Title: VIT_16s0100g01280 (Cytochrome b5 heme-binding domain-containing protein), Vitis vinifera

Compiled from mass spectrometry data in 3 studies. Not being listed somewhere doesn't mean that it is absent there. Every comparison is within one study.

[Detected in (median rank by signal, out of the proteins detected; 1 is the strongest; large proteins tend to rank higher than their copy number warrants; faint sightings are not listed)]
  leaf petiole  #130 of 3900 (1 study)
  leaf petiole (Vitis vinifera with Grapevine red blotch virus)  #220 of 4000 (1 study)
  berry skin  #280 of 1000 (1 study)
  berry mesocarp  #350 of 1400 (1 study)
  berry skin (Vitis vinifera with Vitis labrusca)  #280 of 820 (1 study)
  berry skin (Vitis vinifera with Vitis berlandieri with Vitis riparia)  #440 of 1000 (1 study)
  young leaf  #1100 of 2400 (1 study)
  young leaf (Vitis vinifera with Grapevine red blotch virus)  #1200 of 2400 (1 study)
  leaf  #1200 of 2300 (1 study)
  leaf (Vitis vinifera with Grapevine red blotch virus)  #2000 of 3000 (1 study)